## X-ray repair cross complementing 6 (XRCC6) in Sus scrofa

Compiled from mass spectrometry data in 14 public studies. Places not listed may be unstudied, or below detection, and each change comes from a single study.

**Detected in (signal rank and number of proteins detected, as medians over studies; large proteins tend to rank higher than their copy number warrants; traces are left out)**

* pancreatic ductal organoids [rank 1500 of 8300 (1 study)]
* endometrium [rank 1200 of 5100 (1 study)]
* granulosa cells [rank 1200 of 3700 (2 studies, 1100 to 1300)]
* lung [rank 2000 of 6100 (1 study)]
* jejunum [rank 1500 of 3500 (1 study)]
* duodenum [rank 1500 of 3500 (1 study)]
* ileum [rank 1500 of 3300 (1 study)]
* anterior pituitary cells [rank 2200 of 6400 (1 study)]
* pancreas [rank 2400 of 6500 (2 studies, 1800 to 3100)]
* stomach pylorus [rank 1900 of 3000 (1 study)]
* liver [rank 2600 of 5600 (1 study)]
* pituitary gland [rank 2800 of 6400 (1 study)]
* distal colon [rank 2100 of 3200 (1 study)]
* cecum [rank 2400 of 3500 (1 study)]
* lung [rank 2700 of 4600 (1 study)]
* longissimus dorsi muscle [rank 2900 of 5100 (1 study)]
* proximal colon [rank 2400 of 3500 (1 study)]
* right atrium [rank 3600 of 5200 (1 study)]
* right ventricle [rank 3500 of 5000 (1 study)]
* left atrium [rank 3600 of 5200 (1 study)]

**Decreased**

* longissimus dorsi muscle of large-body Lijiang pigs; 6 months vs 0 months old, large-body Lijiang pigs: 3-fold (n=3)
* longissimus dorsi muscle of small-body Lijiang pigs; 6 months vs 0 months old, small-body Lijiang pigs: 2.7-fold (n=3)